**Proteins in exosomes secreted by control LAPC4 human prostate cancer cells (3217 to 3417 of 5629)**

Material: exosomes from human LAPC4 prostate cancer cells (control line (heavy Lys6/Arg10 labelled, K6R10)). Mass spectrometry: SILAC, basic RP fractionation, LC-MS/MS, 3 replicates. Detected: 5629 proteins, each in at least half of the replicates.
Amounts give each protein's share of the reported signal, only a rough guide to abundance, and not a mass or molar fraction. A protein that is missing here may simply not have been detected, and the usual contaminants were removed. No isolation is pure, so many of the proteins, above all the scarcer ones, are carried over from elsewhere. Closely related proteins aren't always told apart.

| gene name | protein id | protein name | share (ppm) | found in | usual location |
| --- | --- | --- | --- | --- | --- |
| PPP4C | P60510 | Serine/threonine-protein phosphatase 4 catalytic subunit | 12 | 3/3 | cytoplasm and nucleus |
| CMC1 | Q7Z7K0 | COX assembly mitochondrial protein homolog | 12 | 3/3 | mitochondrion |
| UBE2S | Q16763 | Ubiquitin-conjugating enzyme E2 S | 12 | 3/3 |  |
| SAAL1 | Q96ER3 | Protein SAAL1 | 12 | 3/3 | nucleus |
| HTRA3 | P83110 | Serine protease HTRA3 | 12 | 3/3 | secreted |
| IPO11 | Q9UI26 | Importin-11 | 12 | 3/3 | cytoplasm and nucleus |
| PCBD1 | P61457 | Pterin-4-alpha-carbinolamine dehydratase | 12 | 3/3 | cytoplasm and nucleus |
| GCLC | P48506 | Glutamate--cysteine ligase catalytic subunit | 12 | 3/3 |  |
| ECHDC1 | Q9NTX5 | Ethylmalonyl-CoA decarboxylase | 12 | 3/3 | cytoplasm and cytosol |
| NRM | Q8IXM6 | Nurim | 12 | 3/3 | nucleus |
| F10 | P00742 | Coagulation factor X | 12 | 3/3 | secreted |
| CLCN3 | P51790 | H(+)/Cl(-) exchange transporter 3 | 12 | 3/3 | early endosome membrane and late endosome membrane |
| STRN4 | Q9NRL3 | Striatin-4 | 12 | 3/3 | cytoplasm |
| ZPR1 | O75312 | Zinc finger protein ZPR1 | 12 | 3/3 | nucleus and nucleolus |
| CASP3 | P42574 | Caspase-3 | 12 | 3/3 | cytoplasm |
| BCAS2 | O75934 | Pre-mRNA-splicing factor SPF27 | 12 | 3/3 | nucleus and nucleolus |
| MRPL17 | Q9NRX2 | Large ribosomal subunit protein bL17m | 12 | 3/3 | mitochondrion |
| CBL | P22681 | E3 ubiquitin-protein ligase CBL | 12 | 3/3 | cytoplasm and cell membrane |
| TOM1L2 | Q6ZVM7 | TOM1-like protein 2 | 12 | 3/3 |  |
| VPS33B | Q9H267 | Vacuolar protein sorting-associated protein 33B | 12 | 3/3 | late endosome membrane and lysosome |
| SARM1 | Q6SZW1 | NAD(+) hydrolase SARM1 | 12 | 3/3 | cytoplasm and cell projection |
| KDM3B | Q7LBC6 | Lysine-specific demethylase 3B | 12 | 3/3 | nucleus |
| ARVCF | O00192 | Splicing regulator ARVCF | 12 | 3/3 | cell junction and adherens junction |
| DCAF16 | Q9NXF7 | DDB1- and CUL4-associated factor 16 | 12 | 3/3 | nucleus |
| GSTZ1 | O43708 | Maleylacetoacetate isomerase | 12 | 3/3 | cytoplasm |
| WDR6 | Q9NNW5 | tRNA (34-2'-O)-methyltransferase regulator WDR6 | 12 | 3/3 | cytoplasm |
| HDAC1 | Q13547 | Histone deacetylase 1 | 12 | 3/3 | nucleus |
| ARHGAP12 | Q8IWW6 | Rho GTPase-activating protein 12 | 12 | 3/3 |  |
| DCP1A | Q9NPI6 | mRNA-decapping enzyme 1A | 12 | 3/3 | cytoplasm and p-body |
| KAT7 | O95251 | Histone acetyltransferase KAT7 | 12 | 3/3 | nucleus and chromosome |
| POMK | Q9H5K3 | Protein O-mannose kinase | 12 | 3/3 | endoplasmic reticulum |
| ZMYM4 | Q5VZL5 | Zinc finger MYM-type protein 4 | 12 | 3/3 |  |
| VPS13D | Q5THJ4 | Intermembrane lipid transfer protein VPS13D | 12 | 2/3 |  |
| CCNB1 | P14635 | G2/mitotic-specific cyclin-B1 | 12 | 3/3 | cytoplasm and nucleus |
| SIRPA/SIRPB1 | P78324 | Tyrosine-protein phosphatase non-receptor type substrate 1 | 12 | 3/3 | membrane |
| IDI1 | Q13907 | Isopentenyl-diphosphate Delta-isomerase 1 | 12 | 3/3 | peroxisome |
| GPC3 | P51654 | Glypican-3 | 12 | 3/3 | cell membrane |
| HERC2 | O95714 | E3 ubiquitin-protein ligase HERC2 | 12 | 3/3 | cytoplasm and cytoskeleton |
| MYO18A | Q92614 | Unconventional myosin-XVIIIa | 12 | 3/3 | Golgi and cytoplasm |
| CRLF3 | Q8IUI8 | Cytokine receptor-like factor 3 | 12 | 3/3 | cytoplasm |
| AURKA | O14965 | Aurora kinase A | 12 | 3/3 | cytoplasm and cytoskeleton |
| NEDD1 | Q8NHV4 | Protein NEDD1 | 12 | 3/3 | cytoplasm and cytoskeleton |
| FGFR1 | P11362 | Fibroblast growth factor receptor 1 | 12 | 2/3 | cell membrane and nucleus |
| THOC7 | Q6I9Y2 | THO complex subunit 7 | 12 | 3/3 | cytoplasm and nucleus |
| APOBEC3D | Q96AK3 | DNA dC->dU-editing enzyme APOBEC-3D | 12 | 3/3 | cytoplasm and p-body |
| NARS2 | Q96I59 | Asparaginyl-tRNA synthetase | 12 | 3/3 | mitochondrion |
| LDLRAP1 | Q5SW96 | Low density lipoprotein receptor adapter protein 1 | 12 | 3/3 | cytoplasm |
| ARMCX3 | Q9UH62 | Armadillo repeat-containing X-linked protein 3 | 12 | 3/3 | mitochondrion and cytoplasm |
| DIPK1B | Q5VUD6 | Divergent protein kinase domain 1B | 12 | 3/3 | endoplasmic reticulum |
| KIF3A | Q9Y496 | Kinesin-like protein KIF3A | 12 | 3/3 | cytoplasm and cytoskeleton |
| SORL1 | Q92673 | Sortilin-related receptor | 12 | 3/3 | Golgi and endosome membrane |
| TXLNA | P40222 | Alpha-taxilin | 11 | 3/3 |  |
| SORT1 | Q99523 | Sortilin | 11 | 3/3 | Golgi and endosome membrane |
| CYTH1 | Q15438 | Cytohesin-1 | 11 | 3/3 | cell membrane and cytoplasm |
| UQCC1 | Q9NVA1 | Ubiquinol-cytochrome c reductase complex assembly factor 1 | 11 | 3/3 | mitochondrion and cytoplasmic vesicle |
| RNASE1 | P07998 | Ribonuclease pancreatic | 11 | 3/3 | secreted |
| MYLK | Q15746 | Myosin light chain kinase, smooth muscle | 11 | 3/3 | cytoplasm and cell projection |
| MAN1B1 | Q9UKM7 | Endoplasmic reticulum mannosyl-oligosaccharide 1,2-alpha-mannosidase | 11 | 3/3 | endoplasmic reticulum |
| MRPL14 | Q6P1L8 | Large ribosomal subunit protein uL14m | 11 | 3/3 | mitochondrion |
| ANKHD1 | Q8IWZ3 | Ankyrin repeat and KH domain-containing protein 1 | 11 | 3/3 | cytoplasm |
| PRKAB1 | Q9Y478 | 5'-AMP-activated protein kinase subunit beta-1 | 11 | 3/3 |  |
| UFD1 | Q92890 | Ubiquitin recognition factor in ER-associated degradation protein 1 | 11 | 3/3 | nucleus and cytoplasm |
| RAB24 | Q969Q5 | Ras-related protein Rab-24 | 11 | 3/3 | cytoplasm and cytosol |
| FAM98B | Q52LJ0 | Protein FAM98B | 11 | 3/3 | nucleus and cytoplasm |
| AGL | P35573 | Glycogen debranching enzyme | 11 | 3/3 | cytoplasm |
| MAP3K20 | Q9NYL2 | Mitogen-activated protein kinase kinase kinase 20 | 11 | 3/3 | cytoplasm and nucleus |
| MOB2 | Q70IA6 | MOB kinase activator 2 | 11 | 3/3 | nucleus and cytoplasm |
| UBE2V2 | Q15819 | Ubiquitin-conjugating enzyme E2 variant 2 | 11 | 3/3 |  |
| ALDH1L2 | Q3SY69 | Mitochondrial 10-formyltetrahydrofolate dehydrogenase | 11 | 3/3 | mitochondrion |
| DDX47 | Q9H0S4 | Probable ATP-dependent RNA helicase DDX47 | 11 | 3/3 | nucleus and nucleolus |
| L3HYPDH | Q96EM0 | Trans-3-hydroxy-L-proline dehydratase | 11 | 3/3 |  |
| RCOR1 | Q9UKL0 | REST corepressor 1 | 11 | 3/3 | nucleus |
| EIF3J | O75822 | Eukaryotic translation initiation factor 3 subunit J | 11 | 3/3 | cytoplasm |
| HAT1 | O14929 | Histone acetyltransferase type B catalytic subunit | 11 | 3/3 | nucleus and mitochondrion |
| CA2 | P00918 | Carbonic anhydrase 2 | 11 | 3/3 | cytoplasm and cell membrane |
| SF3B6 | Q9Y3B4 | Splicing factor 3B subunit 6 | 11 | 3/3 | nucleus |
| MDC1 | Q14676 | Mediator of DNA damage checkpoint protein 1 | 11 | 3/3 | nucleus and chromosome |
| DEGS1 | O15121 | Sphingolipid delta(4)-desaturase DES1 | 11 | 3/3 | mitochondrion and endoplasmic reticulum |
| HMGB2 | P26583 | High mobility group protein B2 | 11 | 3/3 | nucleus and chromosome |
| COMMD9 | Q9P000 | COMM domain-containing protein 9 | 11 | 3/3 | nucleus and cytoplasmic vesicle |
| ATRX | P46100 | Transcriptional regulator ATRX | 11 | 3/3 | nucleus and chromosome |
| EPN2 | O95208 | Epsin-2 | 11 | 3/3 | cytoplasm and cytoplasmic vesicle |
| CLN6 | Q9NWW5 | Ceroid-lipofuscinosis neuronal protein 6 | 11 | 3/3 | endoplasmic reticulum |
| TBC1D13 | Q9NVG8 | TBC1 domain family member 13 | 11 | 3/3 | membrane and cytoplasm |
| UROD | P06132 | Uroporphyrinogen decarboxylase | 11 | 3/3 | cytoplasm and cytosol |
| IL18R1 | Q13478 | Interleukin-18 receptor 1 | 11 | 3/3 | membrane |
| SV2A | Q7L0J3 | Synaptic vesicle glycoprotein 2A | 11 | 3/3 | presynapse and cytoplasmic vesicle |
| RHOU | Q7L0Q8 | Rho-related GTP-binding protein RhoU | 11 | 3/3 | cell membrane and Golgi |
| PTPN9 | P43378 | Tyrosine-protein phosphatase non-receptor type 9 | 11 | 3/3 | cytoplasm |
| FBXO3 | Q9UK99 | F-box only protein 3 | 11 | 3/3 | nucleus |
| MICAL3 | Q7RTP6 | [F-actin]-monooxygenase MICAL3 | 11 | 3/3 | cytoplasm and cell cortex |
| COLEC10 | Q9Y6Z7 | Collectin-10 | 11 | 3/3 | secreted and Golgi |
| GCSH | P23434 | Glycine cleavage system H protein, mitochondrial | 11 | 3/3 | mitochondrion |
| MRPS6 | P82932 | Small ribosomal subunit protein bS6m | 11 | 3/3 | mitochondrion |
| BAG3 | O95817 | BAG family molecular chaperone regulator 3 | 11 | 3/3 | nucleus and cytoplasm |
| POLA1 | P09884 | DNA polymerase alpha catalytic subunit | 11 | 3/3 | nucleus and cytoplasm |
| SHCBP1 | Q8NEM2 | SHC SH2 domain-binding protein 1 | 11 | 3/3 | midbody and cytoplasm |
| WDR33 | Q9C0J8 | pre-mRNA 3' end processing protein WDR33 | 11 | 3/3 | nucleus |
| POLR2C | P19387 | DNA-directed RNA polymerase II subunit RPB3 | 11 | 3/3 | nucleus |
| SLIT3 | O75094 | Slit homolog 3 protein | 11 | 3/3 | secreted |
| NDUFA2 | O43678 | NADH dehydrogenase [ubiquinone] 1 alpha subcomplex subunit 2 | 11 | 3/3 | mitochondrion |
| FKBP2 | P26885 | Peptidyl-prolyl cis-trans isomerase FKBP2 | 11 | 3/3 | endoplasmic reticulum |
| ANKRD28 | O15084 | Serine/threonine-protein phosphatase 6 regulatory ankyrin repeat subunit A | 11 | 3/3 | nucleus and nucleoplasm |
| SPAG1 | Q07617 | Sperm-associated antigen 1 | 11 | 3/3 | cytoplasm and dynein axonemal particle |
| RBM26 | Q5T8P6 | RNA-binding protein 26 | 11 | 3/3 |  |
| EPHA5 | P54756 | Ephrin type-A receptor 5 | 11 | 3/3 | cell membrane and cell projection |
| C11orf52 | Q96A22 | Uncharacterized protein C11orf52 | 11 | 3/3 |  |
| CBX3 | Q13185 | Chromobox protein homolog 3 | 11 | 3/3 | nucleus |
| BMPR1A | P36894 | Bone morphogenetic protein receptor type-1A | 11 | 3/3 | cell membrane and cell surface |
| SPRED2 | Q7Z698 | Sprouty-related, EVH1 domain-containing protein 2 | 11 | 3/3 | cell membrane and cytoplasmic vesicle |
| TNFAIP8 | O95379 | Tumor necrosis factor alpha-induced protein 8 | 11 | 3/3 | cytoplasm |
| PHF2 | O75151 | Lysine-specific demethylase PHF2 | 11 | 3/3 | nucleus and nucleolus |
| ARL6IP4 | Q66PJ3 | ADP-ribosylation factor-like protein 6-interacting protein 4 | 11 | 3/3 | nucleus and nucleolus |
| GRIPAP1 | Q4V328 | GRIP1-associated protein 1 | 11 | 3/3 | early endosome membrane and recycling endosome membrane |
| EXOSC10 | Q01780 | Exosome complex component 10 | 11 | 3/3 | cytoplasm and nucleus |
| HERC5 | Q9UII4 | E3 ISG15--protein ligase HERC5 | 11 | 3/3 | cytoplasm and perinuclear region |
| SCARF2 | Q96GP6 | Scavenger receptor class F member 2 | 11 | 3/3 | membrane |
| YRDC | Q86U90 | Threonylcarbamoyl-AMP synthase | 11 | 3/3 | cytoplasm and mitochondrion |
| PARN | O95453 | Poly(A)-specific ribonuclease PARN | 11 | 3/3 | nucleus and cytoplasm |
| NR2C2AP | Q86WQ0 | Nuclear receptor 2C2-associated protein | 11 | 3/3 | nucleus |
| INPPL1 | O15357 | Phosphatidylinositol 3,4,5-trisphosphate 5-phosphatase 2 | 11 | 3/3 | cytoplasm and cytosol |
| DERL1 | Q9BUN8 | Derlin-1 | 11 | 3/3 | endoplasmic reticulum |
| ANAPC1 | Q9H1A4 | Anaphase-promoting complex subunit 1 | 11 | 3/3 |  |
| BCR | P11274 | Breakpoint cluster region protein | 11 | 3/3 | postsynaptic density and cell projection |
| ACAP2 | Q15057 | Arf-GAP with coiled-coil, ANK repeat and PH domain-containing protein 2 | 11 | 3/3 | cell membrane and endosome membrane |
| UBAP2L | Q14157 | Ubiquitin-associated protein 2-like | 11 | 3/3 | nucleus and chromosome |
| PHF8 | Q9UPP1 | Histone lysine demethylase PHF8 | 11 | 3/3 | nucleus and nucleolus |
| SLC25A15 | Q9Y619 | Mitochondrial ornithine transporter 1 | 11 | 3/3 | mitochondrion |
| BCKDK | O14874 | Branched-chain alpha-ketoacid dehydrogenase kinase | 11 | 3/3 | mitochondrion |
| KLHDC4 | Q8TBB5 | Kelch domain-containing protein 4 | 11 | 3/3 |  |
| PNO1 | Q9NRX1 | RNA-binding protein PNO1 | 11 | 3/3 | nucleus and nucleolus |
| NDUFAF3 | Q9BU61 | NADH dehydrogenase [ubiquinone] 1 alpha subcomplex assembly factor 3 | 11 | 3/3 | nucleus and mitochondrion |
| SPG7 | Q9UQ90 | Mitochondrial inner membrane m-AAA protease component paraplegin | 11 | 3/3 | mitochondrion |
| TMEM245 | Q9H330 | Transmembrane protein 245 | 11 | 3/3 | membrane |
| PPIL4 | Q8WUA2 | Peptidyl-prolyl cis-trans isomerase-like 4 | 11 | 3/3 | nucleus |
| PHIP | Q8WWQ0 | PH-interacting protein | 11 | 3/3 | nucleus |
| PECR | Q9BY49 | Peroxisomal trans-2-enoyl-CoA reductase | 11 | 3/3 | peroxisome |
| NECTIN3 | Q9NQS3 | Nectin-3 | 11 | 3/3 | cell membrane and postsynaptic cell membrane |
| LGALS3 | P17931 | Galectin-3 | 11 | 3/3 | cytoplasm and nucleus |
| SAP18 | O00422 | Histone deacetylase complex subunit SAP18 | 11 | 3/3 | nucleus and cytoplasm |
| GTF3C3 | Q9Y5Q9 | General transcription factor 3C polypeptide 3 | 11 | 3/3 | nucleus |
| ZNF326 | Q5BKZ1 | DBIRD complex subunit ZNF326 | 10 | 3/3 | nucleus |
| GNPNAT1 | Q96EK6 | Glucosamine 6-phosphate N-acetyltransferase | 10 | 3/3 | Golgi and endosome membrane |
| UBA5 | Q9GZZ9 | Ubiquitin-like modifier-activating enzyme 5 | 10 | 3/3 | cytoplasm and nucleus |
| GCAT | O75600 | 2-amino-3-ketobutyrate coenzyme A ligase, mitochondrial | 10 | 3/3 | mitochondrion and nucleus |
| RCC1 | P18754 | Regulator of chromosome condensation | 10 | 3/3 | nucleus and chromosome |
| COPS8 | Q99627 | COP9 signalosome complex subunit 8 | 10 | 3/3 | cytoplasm and nucleus |
| ISCA2 | Q86U28 | Iron-sulfur cluster assembly 2 homolog, mitochondrial | 10 | 3/3 | mitochondrion |
| MTARC1 | Q5VT66 | Mitochondrial amidoxime-reducing component 1 | 10 | 2/3 | mitochondrion and membrane |
| GLB1 | P16278 | Beta-galactosidase | 10 | 3/3 | lysosome and cytoplasm |
| KLC3 | Q6P597 | Kinesin light chain 3 | 10 | 3/3 | cytoplasm and cytoskeleton |
| NUDT16L1 | Q9BRJ7 | Tudor-interacting repair regulator protein | 10 | 3/3 | nucleus |
| TRIOBP | Q9H2D6 | TRIO and F-actin-binding protein | 10 | 3/3 | nucleus and cytoplasm |
| SUGP2 | Q8IX01 | SURP and G-patch domain-containing protein 2 | 10 | 3/3 | nucleus |
| CLASP2 | O75122 | CLIP-associating protein 2 | 10 | 3/3 | cytoplasm and cytoskeleton |
| AACS | Q86V21 | Acetoacetyl-CoA synthetase | 10 | 3/3 | cytoplasm and cytosol |
| ANGPTL2 | Q9UKU9 | Angiopoietin-related protein 2 | 10 | 3/3 | secreted |
| HERC6 | Q8IVU3 | Probable E3 ubiquitin-protein ligase HERC6 | 10 | 3/3 | cytoplasm and cytosol |
| SNRPE | P62304 | Small nuclear ribonucleoprotein E | 10 | 3/3 | cytoplasm and cytosol |
| ALG6 | Q9Y672 | Dolichyl pyrophosphate Man9GlcNAc2 alpha-1,3-glucosyltransferase | 10 | 3/3 | endoplasmic reticulum |
| WNT5B | Q9H1J7 | Protein Wnt-5b | 10 | 3/3 | secreted and extracellular space |
| WNK1 | Q9H4A3 | Serine/threonine-protein kinase WNK1 | 10 | 3/3 | cytoplasm and nucleus |
| STX6 | O43752 | Syntaxin-6 | 10 | 3/3 | Golgi and recycling endosome membrane |
| TMEM181 | Q9P2C4 | Transmembrane protein 181 | 10 | 3/3 | membrane |
| RETREG3 | Q86VR2 | Reticulophagy regulator 3 | 10 | 3/3 | endoplasmic reticulum |
| SLC16A7 | O60669 | Monocarboxylate transporter 2 | 10 | 3/3 | cell membrane and basolateral cell membrane |
| LRATD2 | Q96KN1 | Protein LRATD2 | 10 | 3/3 |  |
| RNF122 | Q9H9V4 | RING finger protein 122 | 10 | 3/3 | Golgi and endoplasmic reticulum |
| CCNDBP1 | O95273 | Cyclin-D1-binding protein 1 | 10 | 3/3 | cytoplasm and nucleus |
| SGTB | Q96EQ0 | Small glutamine-rich tetratricopeptide repeat-containing protein beta | 10 | 2/3 |  |
| AZGP1 | P25311 | Zinc-alpha-2-glycoprotein | 10 | 3/3 | secreted |
| NOP10 | Q9NPE3 | H/ACA ribonucleoprotein complex subunit 3 | 10 | 3/3 | nucleus and nucleolus |
| NOP14 | P78316 | Nucleolar protein 14 | 10 | 3/3 | nucleus and nucleolus |
| SLMAP | Q14BN4 | Sarcolemmal membrane-associated protein | 10 | 3/3 | cell membrane and sarcolemma |
| CLCC1 | Q96S66 | Chloride channel CLIC-like protein 1 | 10 | 3/3 | endoplasmic reticulum |
| REXO4 | Q9GZR2 | RNA exonuclease 4 | 10 | 3/3 | nucleus and nucleolus |
| ERAP2 | Q6P179 | Endoplasmic reticulum aminopeptidase 2 | 10 | 3/3 | endoplasmic reticulum |
| IQCB1 | Q15051 | IQ calmodulin-binding motif-containing protein 1 | 10 | 3/3 | cytoplasm and cytoskeleton |
| PPAN | Q9NQ55 | Suppressor of SWI4 1 homolog | 10 | 3/3 | nucleus and nucleolus |
| YIPF2 | Q9BWQ6 | Protein YIPF2 | 10 | 3/3 | Golgi and late endosome membrane |
| BABAM2 | Q9NXR7 | BRISC and BRCA1-A complex member 2 | 10 | 3/3 | cytoplasm and nucleus |
| PSMG2 | Q969U7 | Proteasome assembly chaperone 2 | 10 | 3/3 | nucleus |
| PTPA | Q15257 | Serine/threonine-protein phosphatase 2A activator | 10 | 3/3 | cytoplasm and nucleus |
| EIF2B1 | Q14232 | Translation initiation factor eIF2B subunit alpha | 10 | 3/3 | cytoplasm and cytosol |
| NCDN | Q9UBB6 | Neurochondrin | 10 | 3/3 | cytoplasm and cytosol |
| SPRY2 | O43597 | Protein sprouty homolog 2 | 10 | 3/3 | cytoplasm and cytoskeleton |
| XRN1 | Q8IZH2 | 5'-3' exoribonuclease 1 | 10 | 3/3 | cytoplasm |
| SPC24 | Q8NBT2 | Kinetochore protein Spc24 | 10 | 3/3 | nucleus and chromosome |
| DCTN5 | Q9BTE1 | Dynactin subunit 5 | 10 | 3/3 | cytoplasm and cytoskeleton |
| NLRX1 | Q86UT6 | NLR family member X1 | 10 | 3/3 | mitochondrion |
| CWC22 | Q9HCG8 | Pre-mRNA-splicing factor CWC22 homolog | 10 | 3/3 | nucleus |
| MYCBP | Q99417 | c-Myc-binding protein | 10 | 3/3 | cytoplasm and nucleus |
| PRKAR2B | P31323 | cAMP-dependent protein kinase type II-beta regulatory subunit | 10 | 3/3 | cytoplasm and cell membrane |
| IMPDH1 | P20839 | Inosine-5'-monophosphate dehydrogenase 1 | 10 | 3/3 | cytoplasm and nucleus |
| MEMO1 | Q9Y316 | Protein MEMO1 | 10 | 3/3 |  |
| GEMIN2 | O14893 | Gem-associated protein 2 | 10 | 3/3 | nucleus and gem |
| SIRT5 | Q9NXA8 | NAD-dependent protein deacylase sirtuin-5, mitochondrial | 10 | 3/3 | mitochondrion and cytoplasm |
| DPAGT1 | Q9H3H5 | UDP-N-acetylglucosamine--dolichyl-phosphate N-acetylglucosaminephosphotransferase | 10 | 3/3 | endoplasmic reticulum |
| GPR180 | Q86V85 | Integral membrane protein GPR180 | 9.9 | 3/3 | membrane |
| EIF2A | Q9BY44 | Eukaryotic translation initiation factor 2A | 9.9 | 3/3 |  |
| ACAD10 | Q6JQN1 | Acyl-CoA dehydrogenase family member 10 | 9.9 | 3/3 |  |